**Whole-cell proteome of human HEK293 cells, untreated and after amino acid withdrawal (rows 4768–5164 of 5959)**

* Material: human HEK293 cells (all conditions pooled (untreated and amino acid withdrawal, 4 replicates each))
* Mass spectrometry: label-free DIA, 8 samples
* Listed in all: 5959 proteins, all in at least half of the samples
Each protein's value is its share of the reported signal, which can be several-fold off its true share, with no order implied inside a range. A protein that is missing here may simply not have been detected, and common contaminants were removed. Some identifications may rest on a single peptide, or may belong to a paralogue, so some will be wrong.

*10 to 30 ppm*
Actin-related protein 5 (ACTR5); V-type proton ATPase subunit S1 (ATP6AP1); C2 domain-containing protein 5 (C2CD5); Copine-8 (CPNE8); Probable ATP-dependent RNA helicase DDX59 (DDX59); Eukaryotic translation initiation factor 2 subunit 3B (EIF2S3B); Glutamate-rich protein 1 (ERICH1); HMG domain-containing protein 4 (HMGXB4); GTPase HRas (HRAS); Protein ITPRID2 (ITPRID2); Protein lin-9 homolog (LIN9); Protein N-lysine methyltransferase METTL21A (METTL21A).
Cyanocobalamin reductase / alkylcobalamin dealkylase (MMACHC); U8 snoRNA-decapping enzyme (NUDT16); DNA-directed RNA polymerase I subunit RPA12 (POLR1H); Homeobox protein SIX4 (SIX4); Transmembrane protein 179B (TMEM179B); Ubiquitin carboxyl-terminal hydrolase 42 (USP42); VPS35 endosomal protein-sorting factor-like (VPS35L).

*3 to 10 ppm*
ATP-dependent translocase ABCB1 (ABCB1); Tyrosine-protein kinase ABL2 (ABL2); Ankyrin repeat- and BTB/POZ domain-containing protein 3 (ABTB3); Short-chain specific acyl-CoA dehydrogenase, mitochondrial (ACADS); Peroxisomal acyl-coenzyme A oxidase 3 (ACOX3); Acetyl-coenzyme A synthetase, cytoplasmic (ACSS2); Aftiphilin (AFTPH); RAC-gamma serine/threonine-protein kinase (AKT3); Nucleic acid dioxygenase ALKBH1 (ALKBH1); Alpha-ketoglutarate-dependent dioxygenase alkB homolog 3 (ALKBH3); E3 ubiquitin-protein ligase AMFR (AMFR); Amyloid beta precursor protein binding family B member 1 (APBB1); Aprataxin (APTX); Brefeldin A-inhibited guanine nucleotide-exchange protein 1 (ARFGEF1); Rho GTPase-activating protein 21 (ARHGAP21); ADP-ribosylation factor-like protein 6 (ARL6); ADP-ribosylation factor-like protein 8A (ARL8A); Abnormal spindle-like microcephaly-associated protein (ASPM); Putative Polycomb group protein ASXL2 (ASXL2); Autophagy-related protein 2 homolog A (ATG2A); Calcium-transporting ATPase type 2C member 1 (ATP2C1); ATP synthase peripheral stalk subunit F6, mitochondrial (ATP5PF); Transcription regulator protein BACH1 (BACH1); Bcl2-associated agonist of cell death (BAD); Protein BANP (BANP); Breast cancer anti-estrogen resistance protein 1 (BCAR1); BCL-6 corepressor-like protein 1 (BCORL1); Breakpoint cluster region protein (BCR); BET1-like protein (BET1L); Bisphosphoglycerate mutase (BPGM).
Breast cancer type 1 susceptibility protein (BRCA1); Butyrophilin subfamily 2 member A1 (BTN2A1); UPF0688 protein C1orf174 (C1orf174); Mitochondrial protein C2orf69 (C2orf69); UPF0669 protein C6orf120 (C6orf120); CDK2-associated and cullin domain-containing protein 1 (CACUL1); Calcium-binding and coiled-coil domain-containing protein 1 (CALCOCO1); Calcium-binding and coiled-coil domain-containing protein 2 (CALCOCO2); Calmodulin-regulated spectrin-associated protein 3 (CAMSAP3); Caspase-2 (CASP2); Coiled-coil domain-containing protein 138 (CCDC138); Coiled-coil domain-containing protein 186 (CCDC186); CCN family member 3 (CCN3); T-complex protein 1 subunit zeta-2 (CCT6B); CD109 antigen (CD109); Serine/threonine-protein kinase MRCK alpha (CDC42BPA); Cell division cycle 7-related protein kinase (CDC7); Cell division cycle-associated protein 2 (CDCA2); Cell division cycle-associated protein 3 (CDCA3); Cyclin-dependent kinase 2-associated protein 1 (CDK2AP1); Chromatin remodeling regulator CECR2 (CECR2); Centromere protein H (CENPH); Centromere protein Q (CENPQ); Centrosomal protein of 135 kDa (CEP135); Cilia- and flagella-associated protein 45 (CFAP45); Chromodomain-helicase-DNA-binding protein 2 (CHD2); Chromodomain-helicase-DNA-binding protein 3 (CHD3); Charged multivesicular body protein 6 (CHMP6); Dual specificity protein kinase CLK1 (CLK1); Metal transporter CNNM3 (CNNM3).
Metal transporter CNNM4 (CNNM4); COMM domain-containing protein 1 (COMMD1); COMM domain-containing protein 6 (COMMD6); Catechol O-methyltransferase domain-containing protein 1 (COMTD1); Cyclic AMP-responsive element-binding protein 5 (CREB5); CBP80/20-dependent translation initiation factor (CTIF); Lysosomal protective protein (CTSA); Ubiquitin carboxyl-terminal hydrolase CYLD (CYLD); Cytochrome P450 2A13 (CYP2A13); Dachshund homolog 1 (DACH1); DDB1- and CUL4-associated factor 5 (DCAF5); Dephospho-CoA kinase domain-containing protein (DCAKD); DNA damage-binding protein 2 (DDB2); Phospholipase DDHD1 (DDHD1); Triacylglycerol hydrolase DDHD2 (DDHD2); Deoxyribose-phosphate aldolase (DERA); Diacylglycerol kinase zeta (DGKZ); Probable ATP-dependent RNA helicase DHX35 (DHX35); DIS3-like exonuclease 1 (DIS3L); Distal membrane-arm assembly complex protein 1 (DMAC1); Dynamin-binding protein (DNMBP); Docking protein 1 (DOK1); Dolichol-phosphate mannosyltransferase subunit 3 (DPM3); Probable C-mannosyltransferase DPY19L1 (DPY19L1); Ribonuclease 3 (DROSHA); Sister chromatid cohesion protein DCC1 (DSCC1); E3 ubiquitin-protein ligase DTX3L (DTX3L); tRNA-dihydrouridine(16/17) synthase [NAD(P)(+)]-like (DUS1L); Transcription factor E2F6 (E2F6); ER degradation-enhancing alpha-mannosidase-like protein 3 (EDEM3).
ETS-related transcription factor Elf-2 (ELF2); Homeobox protein engrailed-2 (EN2); Endonuclease domain-containing 1 protein (ENDOD1); Bis(5'-adenosyl)-triphosphatase ENPP4 (ENPP4); Epsin-2 (EPN2); ETS domain-containing transcription factor ERF (ERF); Endoplasmic reticulum lectin 1 (ERLEC1); Endoplasmic reticulum metallopeptidase 1 (ERMP1); Endogenous retrovirus group K3 member 1 (ERVK3-1); 40-kDa huntingtin-associated protein (F8A1); F-box/LRR-repeat protein 20 (FBXL20); F-box only protein 11 (FBXO11); F-box only protein 38 (FBXO38); Folliculin (FLCN); Ketosamine-3-kinase (FN3KRP); Fibronectin type III and SPRY domain-containing protein 1 (FSD1); Lysosomal alpha-glucosidase (GAA); GRB2-associated-binding protein 1 (GAB1); Glutamyl-tRNA(Gln) amidotransferase subunit B, mitochondrial (GATB); FAD-linked sulfhydryl oxidase ALR (GFER); Gametogenetin-binding protein 2 (GGNBP2); Guanine nucleotide-binding protein G(I)/G(S)/G(O) subunit gamma-5 (GNG5); Golgin subfamily A member 1 (GOLGA1); Golgin subfamily A member 4 (GOLGA4); Golgin subfamily A member 6-like protein 2 (GOLGA6L2); Protein GOLM2 (GOLM2); G patch domain-containing protein 1 (GPATCH1); Vasculin (GPBP1); Vasculin-like protein 1 (GPBP1L1); Glypican-4 (GPC4).
Protein GPR107 (GPR107); G protein-regulated inducer of neurite outgrowth 3 (GPRIN3); Growth factor receptor-bound protein 10 (GRB10); Progranulin (GRN); Genetic suppressor element 1 (GSE1); Histone deacetylase 3 (HDAC3); Protein deacetylase HDAC6 (HDAC6); DNA helicase B (HELB); E3 ISG15--protein ligase HERC5 (HERC5); Holliday junction recognition protein (HJURP); Heterogeneous nuclear ribonucleoprotein A1-like 2 (HNRNPA1L2); Homeobox protein Hox-A10 (HOXA10); Homeobox protein Hox-A13 (HOXA13); Iron-sulfur cluster co-chaperone protein HscB (HSCB); Estradiol 17-beta-dehydrogenase 11 (HSD17B11); Protein HTATIP2 (HTATIP2); Hyccin (HYCC1); Iron-sulfur cluster assembly factor IBA57, mitochondrial (IBA57); Little elongation complex subunit 2 (ICE2); Inhibitor of nuclear factor kappa-B kinase subunit beta (IKBKB); Protein IMPACT (IMPACT); INO80 complex subunit B (INO80B); Inositol polyphosphate-4-phosphatase type I A (INPP4A); Type II inositol 1,4,5-trisphosphate 5-phosphatase (INPP5B); Phosphatidylinositide phosphatase SAC2 (INPP5F); Intersectin-2 (ITSN2); Influenza virus NS1A-binding protein (IVNS1ABP); Probable JmjC domain-containing histone demethylation protein 2C (JMJD1C); KAT8 regulatory NSL complex subunit 3 (KANSL3); Histone acetyltransferase KAT5 (KAT5).
E3 ubiquitin-protein ligase KCMF1 (KCMF1); BTB/POZ domain-containing protein KCTD15 (KCTD15); Lysine-specific demethylase 4B (KDM4B); Lysine-specific demethylase 5A (KDM5A); Lysine-specific demethylase 6A (KDM6A); Uncharacterized protein KIAA0930 (KIAA0930); Kinase D-interacting substrate of 220 kDa (KIDINS220); Kinesin-like protein KIF13B (KIF13B); Kinesin-like protein KIF15 (KIF15); Kinesin-like protein KIF3B (KIF3B); Kelch domain-containing protein 3 (KLHDC3); Kelch-like protein 7 (KLHL7); Keratin, type II cytoskeletal 8 (KRT8); La-related protein 1B (LARP1B); LEM domain-containing protein 2 (LEMD2); Protein lin-37 homolog (LIN37); Protein lin-54 homolog (LIN54); Leucine-rich repeat and calponin homology domain-containing protein 2 (LRCH2); Mucosa-associated lymphoid tissue lymphoma translocation protein 1 (MALT1); Mastermind-like protein 1 (MAML1); Mitogen-activated protein kinase kinase kinase kinase 3 (MAP4K3); Mitogen-activated protein kinase 8 (MAPK8); Microtubule-associated protein tau (MAPT); Methionine--tRNA ligase, mitochondrial (MARS2); Mediator of RNA polymerase II transcription subunit 19 (MED19); Mediator of RNA polymerase II transcription subunit 27 (MED27); Myocyte-specific enhancer factor 2D (MEF2D); 12S rRNA N(4)-cytidine methyltransferase METTL15 (METTL15); Ribosome assembly protein METTL17, mitochondrial (METTL17); MICOS complex subunit MIC13 (MICOS13).
MAP kinase-interacting serine/threonine-protein kinase 1 (MKNK1); Myeloid leukemia factor 2 (MLF2); Max-like protein X (MLX); MLX-interacting protein (MLXIP); CDK-activating kinase assembly factor MAT1 (MNAT1); Multiple PDZ domain protein (MPDZ); Large ribosomal subunit protein bL32m (MRPL32); Large ribosomal subunit protein mL42 (MRPL42); Male-specific lethal 1 homolog (MSL1); Microtubule cross-linking factor 2 (MTCL2); Mitochondrial fission regulator 1-like (MTFR1L); Phosphatidylinositol-3,5-bisphosphate 3-phosphatase MTMR14 (MTMR14); Phosphatidylinositol-3,5-bisphosphate 3-phosphatase MTMR3 (MTMR3); Myosin-11 (MYH11); NEDD4-binding protein 1 (N4BP1); Glutamine-dependent NAD(+) synthetase (NADSYN1); Alpha-N-acetylglucosaminidase (NAGLU); NBAS subunit of NRZ tethering complex (NBAS); Nuclear receptor coactivator 2 (NCOA2); Nuclear receptor coactivator 6 (NCOA6); Merlin (NF2); Nuclear factor of activated T-cells 5 (NFAT5); NHS-like protein 1 (NHSL1); Nischarin (NISCH); Nucleoside diphosphate kinase 6 (NME6); NAD-capped RNA hydrolase NUDT12 (NUDT12); Nuclear pore membrane glycoprotein 210 (NUP210); Occludin (OCLN); Endoplasmic reticulum protein SC65 (P3H4); PABIR family member 2 (PABIR2).
Phosphoenolpyruvate carboxykinase [GTP], mitochondrial (PCK2); 3-phosphoinositide-dependent protein kinase 1 (PDPK1); Pyruvate dehydrogenase phosphatase regulatory subunit, mitochondrial (PDPR); PDZ domain-containing protein 7 (PDZD7); Peroxisomal ATPase PEX1 (PEX1); Peroxisomal membrane protein 11B (PEX11B); Peroxisomal biogenesis factor 3 (PEX3); Phosphatidylinositol 3-kinase regulatory subunit beta (PIK3R2); E3 ubiquitin-protein ligase Praja-2 (PJA2); Plakophilin-4 (PKP4); 1-phosphatidylinositol 4,5-bisphosphate phosphodiesterase gamma-2 (PLCG2); Inactive phospholipase C-like protein 2 (PLCL2); Pleckstrin homology domain-containing family A member 1 (PLEKHA1); Pleckstrin homology domain-containing family F member 2 (PLEKHF2); Proteasome maturation protein (POMP); Ribonuclease P/MRP protein subunit POP5 (POP5); POU domain, class 3, transcription factor 2 (POU3F2); Peptidyl-prolyl cis-trans isomerase C (PPIC); Protein phosphatase 1E (PPM1E); Protein phosphatase 1 regulatory subunit 12C (PPP1R12C); Serine/threonine-protein phosphatase 2B catalytic subunit gamma isoform (PPP3CC); Serine/threonine-protein phosphatase 6 regulatory subunit 2 (PPP6R2); Protein arginine N-methyltransferase 9 (PRMT9); Major prion protein (PRNP); Homologous-pairing protein 2 homolog (PSMC3IP); Phosphatidylserine synthase 2 (PTDSS2); Tyrosine-protein phosphatase non-receptor type 12 (PTPN12); Receptor-type tyrosine-protein phosphatase gamma (PTPRG); Pseudouridylate synthase PUS7L (PUS7L); tRNA pseudouridine synthase-like 1 (PUSL1).
Queuosine 5'-phosphate N-glycosylase/hydrolase (QNG1); Glutaminyl-peptide cyclotransferase-like protein (QPCTL); Glutamine and serine-rich protein 1 (QSER1); R3H domain-containing protein 1 (R3HDM1); Ras-related protein Rab-28 (RAB28); Ras-related protein Rab-2B (RAB2B); Prenylated Rab acceptor protein 1 (RABAC1); Rab GTPase-binding effector protein 2 (RABEP2); Cell cycle checkpoint protein RAD1 (RAD1); Retinoblastoma-associated protein (RB1); RB1-inducible coiled-coil protein 1 (RB1CC1); RNA-binding protein 20 (RBM20); RNA-binding protein 4B (RBM4B); RNA-binding motif protein, X-linked 2 (RBMX2); Roquin-1 (RC3H1); RCC1-like G exchanging factor-like protein (RCC1L); RCC1 domain-containing protein 1 (RCCD1); ATP-dependent DNA helicase Q5 (RECQL5); Reticulophagy regulator 2 (RETREG2); Refilin-B (RFLNB); Regulatory factor X-associated protein (RFXAP); Rho-related GTP-binding protein RhoB (RHOB); Chaperone Ric-8B (RIC8B); RILP-like protein 1 (RILPL1); Required for meiotic nuclear division protein 1 homolog (RMND1); Lysine-specific demethylase 9 (RSBN1); Retrotransposon Gag-like protein 8C (RTL8C); Scavenger receptor class F member 2 (SCARF2); Stearoyl-CoA desaturase (SCD); Protein SCO2 homolog, mitochondrial (SCO2).
Succinate dehydrogenase assembly factor 2, mitochondrial (SDHAF2); Translocation protein SEC62 (SEC62); Protein adenylyltransferase SelO, mitochondrial (SELENOO); Selenoprotein S (SELENOS); Sentrin-specific protease 6 (SENP6); Selenide, water dikinase 2 (SEPHS2); Secretion-regulating guanine nucleotide exchange factor (SERGEF); SET-binding protein (SETBP1); Histone-lysine N-methyltransferase SETMAR (SETMAR); Sphingosine-1-phosphate lyase 1 (SGPL1); Ski oncogene (SKI); Zinc transporter 6 (SLC30A6); Sodium-coupled neutral amino acid symporter 2 (SLC38A2); Solute carrier family 41 member 3 (SLC41A3); Anion exchange protein 2 (SLC4A2); Slit homolog 2 protein (SLIT2); snRNA-activating protein complex subunit 3 (SNAPC3); Sorting nexin-30 (SNX30); Vinexin (SORBS3); Sortilin (SORT1); Transcription factor Sp2 (SP2); Speckle-type POZ protein (SPOP); Sepiapterin reductase (SPR); Stromal interaction molecule 1 (STIM1); Syntaxin-17 (STX17); Syntaxin-binding protein 2 (STXBP2); Syntaxin-binding protein 5 (STXBP5); SUN domain-containing protein 1 (SUN1); Surfeit locus protein 1 (SURF1); Nesprin-2 (SYNE2).
Synaptojanin-1 (SYNJ1); Synergin gamma (SYNRG); Serine/threonine-protein kinase TAO3 (TAOK3); Tax1-binding protein 3 (TAX1BP3); TBC1 domain family member 7 (TBC1D7); Transcription factor E2-alpha (TCF3); Tyrosyl-DNA phosphodiesterase 1 (TDP1); Poly(A) RNA polymerase GLD2 (TENT2); Terminal nucleotidyltransferase 4B (TENT4B); AP-4 complex accessory subunit Tepsin (TEPSIN); Transcription factor AP-4 (TFAP4); tRNA (32-2'-O)-methyltransferase regulator THADA (THADA); Acyl-coenzyme A thioesterase THEM4 (THEM4); Mitochondrial import inner membrane translocase subunit Tim29 (TIMM29); Transducin-like enhancer protein 4 (TLE4); Serine/threonine-protein kinase tousled-like 2 (TLK2); TM2 domain-containing protein 3 (TM2D3); Transmembrane protein 126A (TMEM126A); Transmembrane protein 161A (TMEM161A); Transmembrane protein 205 (TMEM205); Membralin (TMEM259); Transmembrane and ubiquitin-like domain-containing protein 1 (TMUB1); Tumor necrosis factor receptor superfamily member 10D (TNFRSF10D); TNFAIP3-interacting protein 1 (TNIP1); TOM1-like protein 2 (TOM1L2); DNA topoisomerase 3-beta-1 (TOP3B); Torsin-1B (TOR1B); Torsin-3A (TOR3A); TRAF-type zinc finger domain-containing protein 1 (TRAFD1); Trafficking protein particle complex subunit 6B (TRAPPC6B).
E3 ubiquitin/ISG15 ligase TRIM25 (TRIM25); Zinc finger protein RFP (TRIM27); E3 ubiquitin-protein ligase TRIM32 (TRIM32); Probable tRNA (uracil-O(2)-)-methyltransferase (TRMT44); tRNA (adenine(58)-N(1))-methyltransferase, mitochondrial (TRMT61B); tRNA selenocysteine 1-associated protein 1 (TRNAU1AP); Hamartin (TSC1); Tetraspanin-6 (TSPAN6); Tetratricopeptide repeat protein 21B (TTC21B); Tuftelin (TUFT1); Speckle targeted PIP5K1A-regulated poly(A) polymerase (TUT1); Thioredoxin, mitochondrial (TXN2); Peroxisomal leader peptide-processing protease (TYSND1); E3 ubiquitin-protein ligase E3D (UBE3D); Ubinuclein-2 (UBN2); UBX domain-containing protein 8 (UBXN8); Ubiquitin-conjugating enzyme E2 variant 3 (UEVLD); E3 ubiquitin-protein ligase UHRF2 (UHRF2); Serine/threonine-protein kinase ULK3 (ULK3); Ubiquitin carboxyl-terminal hydrolase 28 (USP28); Ubiquitin carboxyl-terminal hydrolase 32 (USP32); Ubiquitin carboxyl-terminal hydrolase 33 (USP33); Ubiquitin carboxyl-terminal hydrolase 34 (USP34); Vesicle-associated membrane protein 2 (VAMP2); WD repeat-containing protein 13 (WDR13); WD repeat domain phosphoinositide-interacting protein 3 (WDR45B); WD repeat-containing protein 62 (WDR62); WD and tetratricopeptide repeats protein 1 (WDTC1); Wee1-like protein kinase (WEE1); DNA repair protein complementing XP-A cells (XPA).
DNA repair protein complementing XP-C cells (XPC); DNA repair protein XRCC3 (XRCC3); Protein YAE1 homolog (YAE1); Protein YIF1B (YIF1B); YY1-associated protein 1 (YY1AP1); AN1-type zinc finger protein 1 (ZFAND1); AN1-type zinc finger protein 2B (ZFAND2B); Zinc finger homeobox protein 4 (ZFHX4); Zinc fingers and homeoboxes protein 2 (ZHX2); Zinc finger protein 106 (ZNF106); Zinc finger protein 143 (ZNF143); Zinc finger protein 281 (ZNF281); Zinc finger protein 384 (ZNF384); E3 SUMO-protein ligase ZNF451 (ZNF451); Zinc finger protein 629 (ZNF629); Zinc finger protein 644 (ZNF644); Zinc finger protein 689 (ZNF689); NFX1-type zinc finger-containing protein 1 (ZNFX1).